5', 3'-nucleotidase, cytosolic (Nt5c) in Rattus norvegicus [D3ZWR1]

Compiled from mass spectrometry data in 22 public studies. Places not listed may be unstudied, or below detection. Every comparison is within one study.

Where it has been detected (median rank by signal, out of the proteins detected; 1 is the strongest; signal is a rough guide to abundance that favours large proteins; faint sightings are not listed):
PC12 cells: rank 540 of 3900 (1 study)
ovary: rank 810 of 2400 (1 study)
thymus: rank 1500 of 3800 (1 study)
NR8383 cells: rank 2200 of 6000 (1 study)
cultured neuronal cells: rank 2500 of 6300 (1 study)
spinal cord: rank 2700 of 6700 (2 studies, 2400 to 3000)
cerebellum molecular layer: rank 2400 of 5100 (1 study)
cardiomyocytes: rank 2300 of 4000 (1 study)
liver: rank 2900 of 5900 (2 studies, 2600 to 3200)
bone marrow mesenchymal stromal cells: rank 3400 of 7300 (1 study)
INS-1E cells: rank 4100 of 10000 (1 study)
testis: rank 2700 of 4400 (2 studies, 1800 to 3500)
glomerulus: rank 3500 of 6200 (1 study)
lung: rank 3900 of 7600 (2 studies, 3300 to 4600)
kidney tubules: rank 3600 of 5900 (1 study)
cerebellar white matter: rank 3300 of 4900 (1 study)
kidney: rank 4600 of 7600 (2 studies, 3600 to 5500)
neurointermediate lobe of pituitary: rank 4500 of 6800 (1 study)

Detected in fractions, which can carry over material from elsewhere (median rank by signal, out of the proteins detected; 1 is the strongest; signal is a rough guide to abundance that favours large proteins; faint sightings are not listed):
INS-1E cells, cytoplasm: rank 2000 of 6800 (1 study)

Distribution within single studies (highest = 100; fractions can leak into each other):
fractions of INS-1E cells: cytoplasm 100, whole 40, membranes 1

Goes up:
angiotumoroids of primary rat breast tumor cells co-cultured with adipose-derived microvascular fragments in low-attachment culture vs spheroids of primary rat breast tumor cells grown in low-attachment culture; angiotumoroid (tumor cells plus microvascular fragments) vs tumor cell spheroid: 1.5x (n=4)
hippocampus of 8.5-month-old male rats; NHE6 knockout vs wild type: 1.6x (n=7)

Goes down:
colonic epithelial cells isolated from male Wistar Munich rats; bile acid diet (1% w/w, 10 days) vs control diet: 1.4x (n=5)

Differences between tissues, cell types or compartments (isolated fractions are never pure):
Rattus norvegicus INS-1E cells; cytoplasm vs total lysate: 1.9x higher (n=3)
Rattus norvegicus INS-1E cells; membrane fraction vs total lysate: 46x lower (n=3)
Rattus norvegicus INS-1E cells; nucleus vs total lysate: quantified only in total (n=3)